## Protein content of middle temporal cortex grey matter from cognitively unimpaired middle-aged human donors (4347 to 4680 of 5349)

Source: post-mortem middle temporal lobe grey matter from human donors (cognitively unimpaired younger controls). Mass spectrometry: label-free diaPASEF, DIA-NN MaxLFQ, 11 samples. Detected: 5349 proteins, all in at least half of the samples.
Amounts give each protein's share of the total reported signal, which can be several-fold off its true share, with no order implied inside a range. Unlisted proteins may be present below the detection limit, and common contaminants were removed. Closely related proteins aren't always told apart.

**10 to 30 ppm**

| gene | accession | protein name |
| --- | --- | --- |
| ACBD6 | Q9BR61 | Acyl-CoA-binding domain-containing protein 6 |
| ALDH16A1 | Q8IZ83 | Aldehyde dehydrogenase family 16 member A1 |
| ANAPC5 | Q9UJX4 | Anaphase-promoting complex subunit 5 |
| APC | P25054 | Adenomatous polyposis coli protein |
| APCS | P02743 | Serum amyloid P-component |
| ARC | Q7LC44 | Activity-regulated cytoskeleton-associated protein |
| ARL5A | Q9Y689 | ADP-ribosylation factor-like protein 5A |
| BBS7 | Q8IWZ6 | BBSome complex member BBS7 |
| BRINP2 | Q9C0B6 | BMP/retinoic acid-inducible neural-specific protein 2 |
| BTBD17 | A6NE02 | BTB/POZ domain-containing protein 17 |
| BTD | P43251 | Biotinidase |
| CCDC28A | Q8IWP9 | Coiled-coil domain-containing protein 28A |
| CHN2 | P52757 | Beta-chimaerin |
| CNPY3 | Q9BT09 | Protein canopy homolog 3 |
| COG1 | Q8WTW3 | Conserved oligomeric Golgi complex subunit 1 |
| COL1A1 | P02452 | Collagen alpha-1(I) chain |
| CPOX | P36551 | Oxygen-dependent coproporphyrinogen-III oxidase, mitochondrial |
| CSPG4 | Q6UVK1 | Chondroitin sulfate proteoglycan 4 |
| CTNNA3 | Q9UI47 | Catenin alpha-3 |
| DACT3 | Q96B18 | Dapper homolog 3 |
| DDX23 | Q9BUQ8 | Probable ATP-dependent RNA helicase DDX23 |
| DHRS11 | Q6UWP2 | Dehydrogenase/reductase SDR family member 11 |
| DTNB | O60941 | Dystrobrevin beta |
| DYRK1A | Q13627 | Dual specificity tyrosine-phosphorylation-regulated kinase 1A |
| FARS2 | O95363 | Phenylalanine--tRNA ligase, mitochondrial |
| FAT3 | Q8TDW7 | Protocadherin Fat 3 |
| FIP1L1 | Q6UN15 | Pre-mRNA 3'-end-processing factor FIP1 |
| FOCAD | Q5VW36 | Focadhesin |
| FRMD5 | Q7Z6J6 | FERM domain-containing protein 5 |
| GMDS | O60547 | GDP-mannose 4,6 dehydratase |
| GNA14 | O95837 | Guanine nucleotide-binding protein subunit alpha-14 |
| GRB10 | Q13322 | Growth factor receptor-bound protein 10 |
| IFI16 | Q16666 | Gamma-interferon-inducible protein 16 |
| IREB2 | P48200 | Iron-responsive element-binding protein 2 |
| JAKMIP1 | Q96N16 | Janus kinase and microtubule-interacting protein 1 |
| JCAD | Q9P266 | Junctional cadherin 5-associated protein |
| JPH4 | Q96JJ6 | Junctophilin-4 |
| KCTD6 | Q8NC69 | BTB/POZ domain-containing protein KCTD6 |
| LCLAT1 | Q6UWP7 | Lysocardiolipin acyltransferase 1 |
| LEMD3 | Q9Y2U8 | Inner nuclear membrane protein Man1 |
| LRFN1 | Q9P244 | Leucine-rich repeat and fibronectin type III domain-containing protein 1 |
| LRP4 | O75096 | Low-density lipoprotein receptor-related protein 4 |
| LRRFIP2 | Q9Y608 | Leucine-rich repeat flightless-interacting protein 2 |
| LSM1 | O15116 | U6 snRNA-associated Sm-like protein LSm1 |
| LTN1 | O94822 | E3 ubiquitin-protein ligase listerin |
| MAN2A2 | P49641 | Alpha-mannosidase 2x |
| MIA2 | Q96PC5 | Melanoma inhibitory activity protein 2 |
| MIPEP | Q99797 | Mitochondrial intermediate peptidase |
| MOCS3 | O95396 | Adenylyltransferase and sulfurtransferase MOCS3 |
| MRPL13 | Q9BYD1 | Large ribosomal subunit protein uL13m |
| MRPL41 | Q8IXM3 | Large ribosomal subunit protein mL41 |
| MRPL9 | Q9BYD2 | Large ribosomal subunit protein bL9m |
| MRPS18B | Q9Y676 | Small ribosomal subunit protein mS40 |
| MRPS33 | Q9Y291 | Small ribosomal subunit protein mS33 |
| NOP2 | P46087 | 28S rRNA (cytosine(4447)-C(5))-methyltransferase |
| NQO2 | P16083 | Ribosyldihydronicotinamide dehydrogenase [quinone] |
| NRDC | O43847 | Nardilysin |
| NUBP1 | P53384 | Cytosolic Fe-S cluster assembly factor NUBP1 |
| NUP153 | P49790 | Nuclear pore complex protein Nup153 |
| OSGEP | Q9NPF4 | tRNA N6-adenosine threonylcarbamoyltransferase |
| PAPSS1 | O43252 | Bifunctional 3'-phosphoadenosine 5'-phosphosulfate synthase 1 |
| PCBD2 | Q9H0N5 | Pterin-4-alpha-carbinolamine dehydratase 2 |
| PCDHGC3 | Q9UN70 | Protocadherin gamma-C3 |
| PECAM1 | P16284 | Platelet endothelial cell adhesion molecule |
| PGAP1 | Q75T13 | GPI inositol-deacylase |
| PHF5A | Q7RTV0 | PHD finger-like domain-containing protein 5A |
| PHLDA3 | Q9Y5J5 | Pleckstrin homology-like domain family A member 3 |
| PIK3CB | P42338 | Phosphatidylinositol 4,5-bisphosphate 3-kinase catalytic subunit beta isoform |
| PLCB4 | Q15147 | 1-phosphatidylinositol 4,5-bisphosphate phosphodiesterase beta-4 |
| POMK | Q9H5K3 | Protein O-mannose kinase |
| PSMB8 | P28062 | Proteasome subunit beta type-8 |
| RAB34 | Q9BZG1 | Ras-related protein Rab-34 |
| RBM25 | P49756 | RNA-binding protein 25 |
| RECQL | P46063 | ATP-dependent DNA helicase Q1 |
| RPRD1A | Q96P16 | Regulation of nuclear pre-mRNA domain-containing protein 1A |
| RSPRY1 | Q96DX4 | RING finger and SPRY domain-containing protein 1 |
| RTN4R | Q9BZR6 | Reticulon-4 receptor |
| SCAMP2 | O15127 | Secretory carrier-associated membrane protein 2 |
| SDHC | Q99643 | Succinate dehydrogenase cytochrome b560 subunit, mitochondrial |
| SERPINH1 | P50454 | Serpin H1 |
| SIDT1 | Q9NXL6 | SID1 transmembrane family member 1 |
| SLITRK5 | O94991 | SLIT and NTRK-like protein 5 |
| SMARCB1 | Q12824 | SWI/SNF-related matrix-associated actin-dependent regulator of chromatin subfamily B member 1 |
| SNRPB2 | P08579 | U2 small nuclear ribonucleoprotein B'' |
| SRSF5 | Q13243 | Serine/arginine-rich splicing factor 5 |
| TMEM143 | Q96AN5 | Transmembrane protein 143 |
| TMTC3 | Q6ZXV5 | Protein O-mannosyl-transferase TMTC3 |
| TNK2 | Q07912 | Activated CDC42 kinase 1 |
| TNKS1BP1 | Q9C0C2 | 182 kDa tankyrase-1-binding protein |
| TRAF3 | Q13114 | TNF receptor-associated factor 3 |
| TRAPPC14 | Q8WVR3 | Trafficking protein particle complex subunit 14 |
| TRUB1 | Q8WWH5 | Pseudouridylate synthase TRUB1 |
| TUB | P50607 | Tubby protein homolog |
| UBR7 | Q8N806 | Putative E3 ubiquitin-protein ligase UBR7 |
| UNC45A | Q9H3U1 | Protein unc-45 homolog A |
| WDR20 | Q8TBZ3 | WD repeat-containing protein 20 |
| YOD1 | Q5VVQ6 | Ubiquitin thioesterase OTU1 |
| ZC3H7B | Q9UGR2 | Zinc finger CCCH domain-containing protein 7B |

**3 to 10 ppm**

| gene | accession | protein |
| --- | --- | --- |
| ABCA3 | Q99758 | Phospholipid-transporting ATPase ABCA3 |
| ABCA8 | O94911 | ABC-type organic anion transporter ABCA8 |
| ABCB6 | Q9NP58 | ATP-binding cassette sub-family B member 6 |
| ACAP3 | Q96P50 | Arf-GAP with coiled-coil, ANK repeat and PH domain-containing protein 3 |
| ADPRHL1 | A0A0U1RQK4 | Isoform of Q8NDY3, ADP-ribosylhydrolase like 1 |
| AGO3 | Q9H9G7 | Protein argonaute-3 |
| AJAP1 | Q9UKB5 | Adherens junction-associated protein 1 |
| ALG1 | Q9BT22 | Chitobiosyldiphosphodolichol beta-mannosyltransferase |
| AMACR | Q9UHK6 | Alpha-methylacyl-CoA racemase |
| ANAPC1 | Q9H1A4 | Anaphase-promoting complex subunit 1 |
| ANAPC4 | Q9UJX5 | Anaphase-promoting complex subunit 4 |
| ANAPC7 | Q9UJX3 | Anaphase-promoting complex subunit 7 |
| ANGEL2 | Q5VTE6 | Protein angel homolog 2 |
| ANKRD44 | Q8N8A2 | Serine/threonine-protein phosphatase 6 regulatory ankyrin repeat subunit B |
| APBB1IP | Q7Z5R6 | Amyloid beta A4 precursor protein-binding family B member 1-interacting protein |
| ARHGDIB | P52566 | Rho GDP-dissociation inhibitor 2 |
| ARIH2 | O95376 | E3 ubiquitin-protein ligase ARIH2 |
| ARMC6 | Q6NXE6 | Armadillo repeat-containing protein 6 |
| ARPC1B | O15143 | Actin-related protein 2/3 complex subunit 1B |
| ARSB | P15848 | Arylsulfatase B |
| ASAP2 | O43150 | Arf-GAP with SH3 domain, ANK repeat and PH domain-containing protein 2 |
| ASL | P04424 | Argininosuccinate lyase |
| ASTN2 | O75129 | Astrotactin-2 |
| ATOX1 | O00244 | Copper transport protein ATOX1 |
| ATP13A2 | Q9NQ11 | Polyamine-transporting ATPase 13A2 |
| ATPAF2 | Q8N5M1 | ATP synthase mitochondrial F1 complex assembly factor 2 |
| AUP1 | Q9Y679 | Lipid droplet-regulating VLDL assembly factor AUP1 |
| B4E1Z4 | B4E1Z4 | readthrough, Complement C2 |
| BAALC | Q8WXS3 | Brain and acute leukemia cytoplasmic protein |
| BAIAP3 | O94812 | BAI1-associated protein 3 |
| BIRC6 | Q9NR09 | Dual E2 ubiquitin-conjugating enzyme/E3 ubiquitin-protein ligase BIRC6 |
| BOLA1 | Q9Y3E2 | BolA-like protein 1 |
| BORCS7 | Q96B45 | BLOC-1-related complex subunit 7 |
| BTBD2 | Q9BX70 | BTB/POZ domain-containing protein 2 |
| C2orf69 | Q8N8R5 | Mitochondrial protein C2orf69 |
| CARD19 | Q96LW7 | Caspase recruitment domain-containing protein 19 |
| CARHSP1 | Q9Y2V2 | Calcium-regulated heat-stable protein 1 |
| CASP3 | P42574 | Caspase-3 |
| CD38 | P28907 | ADP-ribosyl cyclase/cyclic ADP-ribose hydrolase 1 |
| CD44 | P16070 | CD44 antigen |
| CDC23 | Q9UJX2 | Cell division cycle protein 23 homolog |
| CDC27 | P30260 | Cell division cycle protein 27 homolog |
| CELSR2 | Q9HCU4 | Cadherin EGF LAG seven-pass G-type receptor 2 |
| CFH | P08603 | Complement factor H |
| CHUK | O15111 | Inhibitor of nuclear factor kappa-B kinase subunit alpha |
| CNNM4 | Q6P4Q7 | Metal transporter CNNM4 |
| CPTP | Q5TA50 | Ceramide-1-phosphate transfer protein |
| CREB1 | P16220 | Cyclic AMP-responsive element-binding protein 1 |
| CTDNEP1 | O95476 | CTD nuclear envelope phosphatase 1 |
| CYP27A1 | Q02318 | Sterol 26-hydroxylase, mitochondrial |
| DAPK1 | P53355 | Death-associated protein kinase 1 |
| DBI | P07108 | Acyl-CoA-binding protein |
| DCPS | Q96C86 | m7GpppX diphosphatase |
| DDR1 | Q08345 | Epithelial discoidin domain-containing receptor 1 |
| DDX18 | Q9NVP1 | ATP-dependent RNA helicase DDX18 |
| DGKH | Q86XP1 | Diacylglycerol kinase eta |
| DHRS1 | Q96LJ7 | Dehydrogenase/reductase SDR family member 1 |
| DHX29 | Q7Z478 | ATP-dependent RNA helicase DHX29 |
| DIAPH2 | O60879 | Protein diaphanous homolog 2 |
| DNAJB12 | Q9NXW2 | DnaJ homolog subfamily B member 12 |
| ELANE | P08246 | Neutrophil elastase |
| ELP6 | Q0PNE2 | Elongator complex protein 6 |
| EML3 | Q32P44 | Echinoderm microtubule-associated protein-like 3 |
| EPB42 | P16452 | Protein 4.2 |
| EPHB1 | P54762 | Ephrin type-B receptor 1 |
| EPHX4 | Q8IUS5 | Epoxide hydrolase 4 |
| ETHE1 | O95571 | Persulfide dioxygenase ETHE1, mitochondrial |
| ETNPPL | Q8TBG4 | Ethanolamine-phosphate phospho-lyase |
| FABP5 | Q01469 | Fatty acid-binding protein 5 |
| FAH | P16930 | Fumarylacetoacetase |
| FAHD1 | Q6P587 | Oxaloacetate tautomerase FAHD1, mitochondrial |
| FAR1 | Q8WVX9 | Fatty acyl-CoA reductase 1 |
| FASTKD5 | Q7L8L6 | FAST kinase domain-containing protein 5, mitochondrial |
| FDX1 | P10109 | Adrenodoxin, mitochondrial |
| FEN1 | P39748 | Flap endonuclease 1 |
| FHIP1B | Q8N612 | FHF complex subunit HOOK-interacting protein 1B |
| FHL3 | Q13643 | Four and a half LIM domains protein 3 |
| FMNL1 | O95466 | Formin-like protein 1 |
| FTO | Q9C0B1 | Alpha-ketoglutarate-dependent dioxygenase FTO |
| FUT8 | Q9BYC5 | Alpha-(1,6)-fucosyltransferase |
| GAA | P10253 | Lysosomal alpha-glucosidase |
| GADD45GIP1 | Q8TAE8 | Large ribosomal subunit protein mL64 |
| GALK2 | Q01415 | N-acetylgalactosamine kinase |
| GBP1 | P32455 | Guanylate-binding protein 1 |
| GDPD5 | Q8WTR4 | Glycerophosphodiester phosphodiesterase domain-containing protein 5 |
| GGT1 | P19440 | Glutathione hydrolase 1 proenzyme |
| GIGYF2 | Q6Y7W6 | GRB10-interacting GYF protein 2 |
| GLS2 | Q9UI32 | Glutaminase liver isoform, mitochondrial |
| GOLGA2 | Q08379 | Golgin subfamily A member 2 |
| GPC5 | P78333 | Glypican-5 |
| GRAMD1A | Q96CP6 | Protein Aster-A |
| GRK5 | P34947 | G protein-coupled receptor kinase 5 |
| GSTZ1 | O43708 | Maleylacetoacetate isomerase |
| GTPBP10 | A4D1E9 | GTP-binding protein 10 |
| GUSB | P08236 | Beta-glucuronidase |
| H1-5 | P16401 | Histone H1.5 |
| H2AC4 | P04908 | Histone H2A type 1-B/E |
| HAGHL | Q6PII5 | Hydroxyacylglutathione hydrolase-like protein |
| HDAC4 | P56524 | Histone deacetylase 4 |
| HERC2 | O95714 | E3 ubiquitin-protein ligase HERC2 |
| HEXB | P07686 | Beta-hexosaminidase subunit beta |
| HIF1AN | Q9NWT6 | Hypoxia-inducible factor 1-alpha inhibitor |
| HSPA14 | Q0VDF9 | Heat shock 70 kDa protein 14 |
| ICAM1 | P05362 | Intercellular adhesion molecule 1 |
| IGF1R | P08069 | Insulin-like growth factor 1 receptor |
| IKBKB | O14920 | Inhibitor of nuclear factor kappa-B kinase subunit beta |
| INPP5J | Q15735 | Phosphatidylinositol 4,5-bisphosphate 5-phosphatase A |
| INPP5K | Q9BT40 | Inositol polyphosphate 5-phosphatase K |
| KANK2 | Q63ZY3 | KN motif and ankyrin repeat domain-containing protein 2 |
| KCNB1 | Q14721 | Potassium voltage-gated channel subfamily B member 1 |
| KIAA1671 | A0A1B0GVJ7 | Isoform of Q9BY89, KIAA1671 |
| KIDINS220 | Q9ULH0 | Kinase D-interacting substrate of 220 kDa |
| KLHL11 | Q9NVR0 | Kelch-like protein 11 |
| LARP6 | Q9BRS8 | La-related protein 6 |
| LGALS9 | O00182 | Galectin-9 |
| LIMA1 | Q9UHB6 | LIM domain and actin-binding protein 1 |
| LIPA | P38571 | Lysosomal acid lipase/cholesteryl ester hydrolase |
| LRIG1 | Q96JA1 | Leucine-rich repeats and immunoglobulin-like domains protein 1 |
| LRRC8D | Q7L1W4 | Volume-regulated anion channel subunit LRRC8D |
| LSM4 | Q9Y4Z0 | U6 snRNA-associated Sm-like protein LSm4 |
| LUC7L3 | O95232 | Luc7-like protein 3 |
| LXN | Q9BS40 | Latexin |
| MAD1L1 | Q9Y6D9 | Mitotic spindle assembly checkpoint protein MAD1 |
| MAGI3 | Q5TCQ9 | Membrane-associated guanylate kinase, WW and PDZ domain-containing protein 3 |
| MAP2K5 | Q13163 | Dual specificity mitogen-activated protein kinase kinase 5 |
| MAP3K4 | Q9Y6R4 | Mitogen-activated protein kinase kinase kinase 4 |
| MAP7 | Q14244 | Ensconsin |
| MLST8 | Q9BVC4 | Target of rapamycin complex subunit LST8 |
| MOB4 | Q9Y3A3 | MOB-like protein phocein |
| MOCS2 | O96033 | Molybdopterin synthase sulfur carrier subunit |
| MRPL16 | Q9NX20 | Large ribosomal subunit protein uL16m |
| MRPL18 | Q9H0U6 | Large ribosomal subunit protein uL18m |
| MRPL23 | Q16540 | Large ribosomal subunit protein uL23m |
| MRPL37 | Q9BZE1 | Large ribosomal subunit protein mL37 |
| MRPS21 | P82921 | Small ribosomal subunit protein bS21m |
| MSH2 | P43246 | DNA mismatch repair protein Msh2 |
| MSTO1 | Q9BUK6 | Protein misato homolog 1 |
| MYL9 | P24844 | Myosin regulatory light polypeptide 9 |
| MYO9A | B2RTY4 | Unconventional myosin-IXa |
| MYOF | Q9NZM1 | Myoferlin |
| NAA10 | P41227 | N-alpha-acetyltransferase 10 |
| NCOA5 | Q9HCD5 | Nuclear receptor coactivator 5 |
| NDUFAF1 | Q9Y375 | Complex I intermediate-associated protein 30, mitochondrial |
| NETO1 | Q8TDF5 | Neuropilin and tolloid-like protein 1 |
| NPDC1 | Q9NQX5 | Neural proliferation differentiation and control protein 1 |
| NPRL3 | Q12980 | GATOR1 complex protein NPRL3 |
| NRSN1 | Q8IZ57 | Neurensin-1 |
| NT5C | Q8TCD5 | 5'(3')-deoxyribonucleotidase, cytosolic type |
| NUDT14 | O95848 | Uridine diphosphate glucose pyrophosphatase NUDT14 |
| NUP160 | Q12769 | Nuclear pore complex protein Nup160 |
| NUP214 | P35658 | Nuclear pore complex protein Nup214 |
| NUP35 | Q8NFH5 | Nucleoporin NUP35 |
| NUP43 | Q8NFH3 | Nucleoporin Nup43 |
| NUP50 | Q9UKX7 | Nuclear pore complex protein Nup50 |
| NUP62 | P37198 | Nuclear pore glycoprotein p62 |
| OTUD6B | Q8N6M0 | Deubiquitinase OTUD6B |
| OXSM | Q9NWU1 | 3-oxoacyl-[acyl-carrier-protein] synthase, mitochondrial |
| PAK4 | O96013 | Serine/threonine-protein kinase PAK 4 |
| PALLD | Q8WX93 | Palladin |
| PDE8B | O95263 | High affinity cAMP-specific and IBMX-insensitive 3',5'-cyclic phosphodiesterase 8B |
| PDLIM2 | Q96JY6 | PDZ and LIM domain protein 2 |
| PEX1 | O43933 | Peroxisomal ATPase PEX1 |
| PIGU | Q9H490 | GPI-anchor transamidase component PIGU |
| PIKFYVE | Q9Y2I7 | 1-phosphatidylinositol 3-phosphate 5-kinase |
| PKN1 | Q16512 | Serine/threonine-protein kinase N1 |
| PLEKHO2 | Q8TD55 | Pleckstrin homology domain-containing family O member 2 |
| PLTP | P55058 | Phospholipid transfer protein |
| PNMA8B | Q9ULN7 | Paraneoplastic antigen-like protein 8B |
| POLR2C | P19387 | DNA-directed RNA polymerase II subunit RPB3 |
| PPFIBP1 | Q86W92 | Liprin-beta-1 |
| PPIP5K2 | O43314 | Inositol hexakisphosphate and diphosphoinositol-pentakisphosphate kinase 2 |
| PPM1G | O15355 | Protein phosphatase 1G |
| PPP1R2 | P41236 | Protein phosphatase inhibitor 2 |
| PPP2R2C | Q9Y2T4 | Serine/threonine-protein phosphatase 2A 55 kDa regulatory subunit B gamma isoform |
| PPP4R4 | Q6NUP7 | Serine/threonine-protein phosphatase 4 regulatory subunit 4 |
| PRR7 | Q8TB68 | Proline-rich protein 7 |
| PTPRJ | Q12913 | Receptor-type tyrosine-protein phosphatase eta |
| PTRH2 | Q9Y3E5 | Peptidyl-tRNA hydrolase 2, mitochondrial |
| PYGL | P06737 | Glycogen phosphorylase, liver form |
| QRICH1 | Q2TAL8 | Transcriptional regulator QRICH1 |
| RAB26 | Q9ULW5 | Ras-related protein Rab-26 |
| RENBP | P51606 | N-acylglucosamine 2-epimerase |
| RETREG1 | Q9H6L5 | Reticulophagy regulator 1 |
| RHOBTB3 | O94955 | Rho-related BTB domain-containing protein 3 |
| RIGI | O95786 | Antiviral innate immune response receptor RIG-I |
| RILPL1 | Q5EBL4 | RILP-like protein 1 |
| RING1 | Q06587 | E3 ubiquitin-protein ligase RING1 |
| RNASET2 | O00584 | Ribonuclease T2 |
| RRP12 | Q5JTH9 | RRP12-like protein |
| S100A6 | P06703 | Protein S100-A6 |
| SDC4 | P31431 | Syndecan-4 |
| SEC24A | O95486 | Protein transport protein Sec24A |
| SELENOH | Q8IZQ5 | Selenoprotein H |
| SERPINC1 | P01008 | Antithrombin-III |
| SF3B4 | Q15427 | Splicing factor 3B subunit 4 |
| SF3B6 | Q9Y3B4 | Splicing factor 3B subunit 6 |
| SHMT1 | P34896 | Serine hydroxymethyltransferase, cytosolic |
| SLC25A40 | Q8TBP6 | Mitochondrial glutathione transporter SLC25A40 |
| SLC39A12 | Q504Y0 | Zinc transporter ZIP12 |
| SLC4A8 | Q2Y0W8 | Electroneutral sodium bicarbonate exchanger 1 |
| SLTM | Q9NWH9 | SAFB-like transcription modulator |
| SMAD2 | Q15796 | Mothers against decapentaplegic homolog 2 |
| SMARCE1 | Q969G3 | SWI/SNF-related matrix-associated actin-dependent regulator of chromatin subfamily E member 1 |
| SNX11 | Q9Y5W9 | Sorting nexin-11 |
| SPECC1L | Q69YQ0 | Cytospin-A |
| SRXN1 | Q9BYN0 | Sulfiredoxin-1 |
| SSU72 | Q9NP77 | RNA polymerase II subunit A C-terminal domain phosphatase SSU72 |
| SUMF2 | Q8NBJ7 | Inactive C-alpha-formylglycine-generating enzyme 2 |
| SUN1 | O94901 | SUN domain-containing protein 1 |
| SYNDIG1 | Q9H7V2 | Synapse differentiation-inducing gene protein 1 |
| TAB3 | Q8N5C8 | TGF-beta-activated kinase 1 and MAP3K7-binding protein 3 |
| TAF15 | Q92804 | TATA-binding protein-associated factor 2N |
| TBL1XR1 | Q9BZK7 | F-box-like/WD repeat-containing protein TBL1XR1 |
| TBR1 | Q16650 | T-box brain protein 1 |
| TEX264 | Q9Y6I9 | Testis-expressed protein 264 |
| TGFB1I1 | O43294 | Transforming growth factor beta-1-induced transcript 1 protein |
| TMCC2 | O75069 | Transmembrane and coiled-coil domains protein 2 |
| TMEM151A | Q8N4L1 | Transmembrane protein 151A |
| TNFRSF21 | O75509 | Tumor necrosis factor receptor superfamily member 21 |
| TRIP12 | Q14669 | E3 ubiquitin-protein ligase TRIP12 |
| TXN2 | Q99757 | Thioredoxin, mitochondrial |
| UBE2E2 | Q96LR5 | Ubiquitin-conjugating enzyme E2 E2 |
| UBFD1 | O14562 | Ubiquitin domain-containing protein UBFD1 |
| UBTD1 | Q9HAC8 | Ubiquitin domain-containing protein 1 |
| UCK1 | Q9HA47 | Uridine-cytidine kinase 1 |
| UCKL1 | Q9NWZ5 | Uridine-cytidine kinase-like 1 |
| UQCC5 | Q8WVI0 | Ubiquinol-cytochrome c reductase complex assembly factor 5 |
| VARS2 | Q5ST30 | Valine--tRNA ligase, mitochondrial |
| VMA12 | Q8N511 | Vacuolar ATPase assembly protein VMA12 |
| WDR5 | P61964 | WD repeat-containing protein 5 |
| WDR81 | Q562E7 | WD repeat-containing protein 81 |
| YTHDF2 | Q9Y5A9 | YTH domain-containing family protein 2 |
| ZNF326 | Q5BKZ1 | DBIRD complex subunit ZNF326 |
| ZNFX1 | Q9P2E3 | NFX1-type zinc finger-containing protein 1 |
| ZPR1 | O75312 | Zinc finger protein ZPR1 |
| ZSCAN18 | Q8TBC5 | Zinc finger and SCAN domain-containing protein 18 |